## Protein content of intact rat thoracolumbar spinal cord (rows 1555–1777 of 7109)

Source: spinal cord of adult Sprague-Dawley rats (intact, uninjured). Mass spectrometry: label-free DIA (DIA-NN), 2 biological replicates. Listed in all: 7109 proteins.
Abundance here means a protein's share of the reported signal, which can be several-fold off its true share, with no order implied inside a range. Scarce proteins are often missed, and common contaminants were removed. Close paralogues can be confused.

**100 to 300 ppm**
gene	accession	name
AABR07060872.1	F1LTN6	Ig-like domain-containing protein
Aak1	A0A8I6A256	AP2-associated protein kinase 1
Abcb10	A0A8I6ATQ1	ATP-binding cassette sub-family B member 10, mitochondrial
Abhd16a	Q6MG55	Phosphatidylserine lipase ABHD16A
Abi3	Q6AYC6	ABI gene family member 3
Acadvl	P45953	Very long-chain specific acyl-CoA dehydrogenase, mitochondrial
Acsf2	Q499N5	Medium-chain acyl-CoA ligase ACSF2, mitochondrial
Actr2	A0A8L2Q2R8	Actin-related protein 2
Adcy9	M0R5U4	Adenylate cyclase type 9
Adissp	Q4KM45	Adipose-secreted signaling protein
Adprs	B0K017	ADP-ribosylhydrolase ARH3
Afmid	M0RC77	Kynurenine formamidase
Ago3	A0A8I6A234	Protein argonaute-3
Aip	Q5FWY5	AH receptor-interacting protein
Akap11	A0A0G2JZI9	A-kinase anchoring protein 11
Alcam	A0A8L2UHD3	CD166 antigen
Aldh1l1	P28037	Cytosolic 10-formyltetrahydrofolate dehydrogenase
Amot	A0A0G2JX94	Angiomotin
Ank1	A0A8I5ZJ94	Ankyrin-1
Anp32a	A0A8I6A5S9	Acidic leucine-rich nuclear phosphoprotein 32 family member
Anxa3	P14669	Annexin A3
Ap2m1	P84092	AP-2 complex subunit mu
Apod	P23593	Apolipoprotein D
Appl1	D3ZWA8	DCC-interacting protein 13-alpha
Armc8	F1M943	Armadillo repeat-containing protein 8
Armcx3	Q5XID7	Armadillo repeat-containing X-linked protein 3
Armh3	A0A8I5ZM80	Armadillo-like helical domain containing 3
Arpc2	P85970	Actin-related protein 2/3 complex subunit 2
Arpc5l	A1L108	Actin-related protein 2/3 complex subunit 5-like protein
Atp13a1	G3V7I3	Endoplasmic reticulum transmembrane helix translocase
Atp6v1d	Q6P503	V-type proton ATPase subunit D
Atpaf2	A0A8I6A7S3	ATP synthase mitochondrial F1 complex assembly factor 2
Atxn10	Q9ER24	Ataxin-10
Bbs7	Q66H90	Bardet-Biedl syndrome 7
Bphl	F7FBS0	Biphenyl hydrolase like
Cab39	A0A0G2JZH0	Calcium binding protein 39
Cacnb4	D4A055	Voltage-dependent L-type calcium channel subunit beta-4
Capn5	A0A0G2JYD8	Calpain-5
Cartpt	P49192	Cocaine- and amphetamine-regulated transcript protein
Caskin1	Q8VHK2	Caskin-1
Cavin2	Q66H98	Caveolae-associated protein 2
Ccdc93	Q5BJT7	Coiled-coil domain-containing protein 93
Cda	D4AC20	Cytidine deaminase
Cdc42bpb	Q7TT49	Serine/threonine-protein kinase MRCK beta
Cdc73	Q4V8C8	Parafibromin
Cep170b	D4A1G8	Centrosomal protein 170B
Cep41	A0A096MJP4	Centrosomal protein of 41 kDa
Chp1	P61023	Calcineurin B homologous protein 1
Cnot1	A0A8I6ABN6	CCR4-NOT transcription complex subunit 1
Cnpy3	G3V828	Protein canopy homolog 3
Cog3	A0A8I6GJ60	Conserved oligomeric Golgi complex subunit 3
Commd3	Q6P9U3	COMM domain-containing protein 3
Cpox	Q3B7D0	Oxygen-dependent coproporphyrinogen-III oxidase, mitochondrial
Cpsf6	A0A8I6AMJ9	Cleavage and polyadenylation specificity factor subunit 6
Crat	Q704S8	Carnitine O-acetyltransferase
Crk	Q63768	Adapter molecule crk
Crmp1	Q62950	Dihydropyrimidinase-related protein 1
Cse1l	D3ZPR0	Exportin-2
Cspg4	Q00657	Chondroitin sulfate proteoglycan 4
Ctnna1	Q5U302	Catenin alpha-1
Ctnnb1	Q9WU82	Catenin beta-1
Cul2	A0A8I6G8I6	Cullin-2
Cul3	B5DF89	Cullin-3
Cyb5r3	P20070	NADH-cytochrome b5 reductase 3
Dab2ip	A0A8I5YBP5	DAB2 interacting protein
Dag1	F1M8K0	Dystroglycan 1
Dazap1	A0A8J8XF56	DAZ-associated protein 1
Dcaf7	A6HJZ8	DDB1- and CUL4-associated factor 7
Ddx46	Q62780	Probable ATP-dependent RNA helicase DDX46
Dek	Q6AXS3	Protein DEK
Dgka	P51556	Diacylglycerol kinase alpha
Dlg1	Q62696	Disks large homolog 1
Dmxl1	D4AA13	DmX-like protein 1
Dnajc12	Q925T0	DnaJ homolog subfamily C member 12
Dnajc27	Q6IML7	DnaJ homolog subfamily C member 27
Dnm1l	O35303	Dynamin-1-like protein
Dtna	A0A8I5ZQM2	Dystrobrevin
Dynlrb1	A0A8I5ZTJ2	Dynein light chain roadblock
Echs1	P14604	Enoyl-CoA hydratase, mitochondrial
Edc3	F1M7Z1	Enhancer of mRNA-decapping protein 3
Edc4	Q3ZAV8	Enhancer of mRNA-decapping protein 4
Eif3j	A0JPM9	Eukaryotic translation initiation factor 3 subunit J
Eif4a2	Q5RKI1	Eukaryotic initiation factor 4A-II
Eif4h	Q5XI72	Eukaryotic translation initiation factor 4H
Eipr1	Q5PPK9	EARP and GARP complex-interacting protein 1
Eps15	A0A8I5YC99	Epidermal growth factor receptor substrate 15
Eps15l1	A0A8I6A726	Epidermal growth factor receptor substrate 15-like 1
Etl4	A0A8I5YBN1	Enhancer trap locus 4
Fah	P25093	Fumarylacetoacetase
Fam120c	A0A8I6A052	Family with sequence similarity 120 member C
Fbxo42	D4AE47	F-box protein 42
Fgf1	P61149	Fibroblast growth factor 1
Fkbp3	A0A8I6AGJ8	peptidylprolyl isomerase
Fmnl2	A0A8I6AKV5	Formin-like 2
Fmnl3	A0A0G2JXC2	Formin-like 3
Fyn	Q62844	Tyrosine-protein kinase Fyn
Gabra3	P20236	Gamma-aminobutyric acid receptor subunit alpha-3
Galm	Q66HG4	Galactose mutarotase
Gbf1	F1M8X9	Golgi-specific brefeldin A-resistance guanine nucleotide exchange factor 1
Gda	Q9WTT6	Guanine deaminase
Gfm2	Q5BJP6	Ribosome-releasing factor 2, mitochondrial
Gfod1	D3ZR63	Gfo/Idh/MocA-like oxidoreductase domain containing 1
Gmpr	F1LRV6	GMP reductase
Gnal	P38406	Guanine nucleotide-binding protein G(olf) subunit alpha
Gnaq	A0A8I6AJ23	Guanine nucleotide-binding protein subunit alpha
Gpc1	Q6P7Q2	Glypican-1
Gpr37	Q9QYC6	Prosaposin receptor GPR37
Gsta6	Q6AXY0	Glutathione S-transferase A6
Gys1	A2RRU1	Glycogen [starch] synthase, muscle
Hagh	F1LQI1	Hydroxyacylglutathione hydrolase, mitochondrial
Hdhd5	A0A8I6A520	Haloacid dehalogenase-like hydrolase domain-containing 5
Hint2	D4AB01	Histidine triad nucleotide binding protein 2
Hnrnpul2	D4ABT8	Heterogeneous nuclear ribonucleoprotein U-like protein 2
Hps5	A0A0G2JWL2	Hermansky-Pudlak syndrome 5 protein homolog
Hsd17b4	P97852	Peroxisomal multifunctional enzyme type 2
Igbp1	O08836	Immunoglobulin-binding protein 1
Igfbp5	P24594	Insulin-like growth factor-binding protein 5
Immt	A0A0G2JVH4	MICOS complex subunit MIC60
Itgav	F1LZX9	Integrin alpha-V
Itgb4	F1LSD3	Integrin beta
Itpkb	P42335	Inositol-trisphosphate 3-kinase B
Jph3	D3ZWH2	Junctophilin
Kcnc1	P25122	Voltage-gated potassium channel KCNC1
Kgd4	A0A8I6GIV1	Alpha-ketoglutarate dehydrogenase subunit 4
Kifap3	A0A0G2K0P1	Kinesin-associated protein 3
Kyat3	A0A8I5ZUT0	Kynurenine--oxoglutarate transaminase 3
Lamtor2	A0A1B0GWT7	Ragulator complex protein LAMTOR2
Lbr	A0A8I6AEP6	Delta(14)-sterol reductase LBR
Lxn	Q64361	Latexin
Magi2	O88382	Membrane-associated guanylate kinase, WW and PDZ domain-containing protein 2
Map4k5	D3ZHL6	Mitogen-activated protein kinase kinase kinase kinase
Me1	P13697	NADP-dependent malic enzyme
Mrc1	A0A8I5XVS2	Macrophage mannose receptor 1
Mtch2	A0A0G2K459	Mitochondrial carrier 2
Mtres1	A0A8I6A8Y4	Mitochondrial transcription rescue factor 1
Nars1	F1LPV0	Asparagine--tRNA ligase, cytoplasmic
Ndufa2	D3ZS58	NADH dehydrogenase [ubiquinone] 1 alpha subcomplex subunit 2
Ndufaf1	F1LWG4	Complex I intermediate-associated protein 30, mitochondrial
Ndufaf7	Q5XI79	Protein arginine methyltransferase NDUFAF7, mitochondrial
Niban2	B4F7E8	Protein Niban 2
Nos1	D3ZEW7	Nitric oxide synthase 1
Nucb1	Q63083	Nucleobindin-1
Ogt	P56558	UDP-N-acetylglucosamine--peptide N-acetylglucosaminyltransferase 110 kDa subunit
Ostf1	Q6P686	Osteoclast-stimulating factor 1
Pcbp2	A0A8I6AGT9	Poly(rC) binding protein 2
Pgam5	G3V9N1	Serine/threonine-protein phosphatase PGAM5, mitochondrial
Phldb1	A0A8I6AMV1	Pleckstrin homology-like domain family B member 1
Pigs	Q5XI31	GPI-anchor transamidase component PIGS
Pir	Q5M827	Pirin
Plcl2	F1M324	Phosphoinositide phospholipase C
Pnpo	O88794	Pyridoxine-5'-phosphate oxidase
Ppp2r1b	Q4QQT4	Serine/threonine-protein phosphatase 2A 65 kDa regulatory subunit A beta isoform
Ppt1	P45479	Palmitoyl-protein thioesterase 1
Prepl	Q5HZA6	Prolyl endopeptidase-like
Prkar1a	P09456	cAMP-dependent protein kinase type I-alpha regulatory subunit
Prkar2a	P12368	cAMP-dependent protein kinase type II-alpha regulatory subunit
Prkcsh	A0A8I6ADW9	Glucosidase 2 subunit beta
Prxl2a	Q6AXX6	Peroxiredoxin-like 2A
Psma5	Q6P9V6	Proteasome subunit alpha type
Psmd14	A0A0G2JZJ1	26S proteasome non-ATPase regulatory subunit 14
Psmd7	A0A8I5ZM79	26S proteasome non-ATPase regulatory subunit 7
Ptar1	D3ZWG9	Protein prenyltransferase alpha subunit repeat containing 1
Ptbp2	Q66H20	Polypyrimidine tract-binding protein 2
Ptrh2	Q5XI86	Peptidyl-tRNA hydrolase 2, mitochondrial
Pym1	A0A8I6GKW1	PYM homolog 1, exon junction complex associated factor
Rab1A	Q6NYB7	Ras-related protein Rab-1A
Rab37	A0A8I6AJ11	small monomeric GTPase
Rangap1	A0A0G2K5R3	Ran GTPase-activating protein 1
Rbbp9	O88350	Serine hydrolase RBBP9
Rbsn	D3ZL11	Rabenosyn, RAB effector
Rgs7bp	Q5FVH8	Regulator of G-protein signaling 7-binding protein
Rpl5	A0A8I6ARH8	Large ribosomal subunit protein uL18
Rpl7a	P62425	Large ribosomal subunit protein eL8
Rps18	P62271	Small ribosomal subunit protein uS13
Rps18l3	A0A0G2KA79	Small ribosomal subunit protein uS13
Rps6ka5	A0A8I6A7D1	Ribosomal protein S6 kinase
Rtn1	A0A8I6GGJ4	Reticulon
S100a4	P05942	Protein S100-A4
Sar1a	Q6AY18	small monomeric GTPase
Sbds	Q5RK30	Ribosome maturation protein SBDS
Scrg1	Q9Z0K6	Scrapie-responsive protein 1
Sema4b	F1LSV0	Semaphorin-4B
Septin4	A0A096MJT3	Septin 4
Set	Q63945	Protein SET
Setd7	A0A8I6A0F7	Histone-lysine N-methyltransferase SETD7
Sf3a1	D3ZQM0	Splicing factor 3A subunit 1
Sh3glb2	A0A8I5ZZ43	Endophilin-B2
Sh3pxd2b	M0RCP2	SH3 and PX domain-containing protein 2B
Slc8a2	P48768	Sodium/calcium exchanger 2
Slk	O08815	STE20-like serine/threonine-protein kinase
Smc1a	Q9Z1M9	Structural maintenance of chromosomes protein 1A
Sra1	Q6QGW5	Steroid receptor RNA activator 1
Stub1	A6HD62	E3 ubiquitin-protein ligase CHIP
Sult4a1	P63047	Sulfotransferase 4A1
Syncrip	A0A0G2K9J1	Heterogeneous nuclear ribonucleoprotein Q
Synm	G3V9G5	Synemin
Tbc1d4	D3ZGN0	TBC1 domain family member 4
Thumpd3	A0A8I6A2Z6	tRNA (guanine(6)-N(2))-methyltransferase THUMP3
Tln1	A0A8I6ABG6	Talin 1
Tns1	A0A8I6A4G0	Tensin-1
Top3b	D4A9Z2	DNA topoisomerase
Tpm1	P04692	Tropomyosin alpha-1 chain
Tpm1	A0A8J8YA57	Tropomyosin 1
Trmt1	A0A140UHW6	tRNA (guanine(26)-N(2))-dimethyltransferase
Tsc1	Q9Z136	Hamartin
Ttc4	A0A140UHY1	Tetratricopeptide repeat domain 4
Txlna	B2GV14	Taxilin alpha
Txnl1	Q920J4	Thioredoxin-like protein 1
Tyro3	P55146	Tyrosine-protein kinase receptor TYRO3
Ubfd1	G3V8E4	Ubiquitin domain-containing protein UBFD1
Ubqln4	D4A3P1	Ubiquilin-4
Uqcc2	B5DFN3	Ubiquinol-cytochrome-c reductase complex assembly factor 2
Usp35	F1M8S4	ubiquitinyl hydrolase 1
Vars1	Q04462	Valine--tRNA ligase
Vps33b	Q63616	Vacuolar protein sorting-associated protein 33B
Vps35	G3V8A5	Vacuolar protein sorting-associated protein 35
Vti1b	P58200	Vesicle transport through interaction with t-SNAREs homolog 1B
Vwa1	Q642A6	von Willebrand factor A domain-containing protein 1
Washc4	D4A7I6	WASH complex subunit 4
Wdr77	Q4QR85	Methylosome protein WDR77
Zer1	F1LQI6	Protein zer-1 homolog
Zfp511	D4AAR5	Zinc finger protein 511
Zyg11b	F1M8P2	Zyg-11 family member B, cell cycle regulator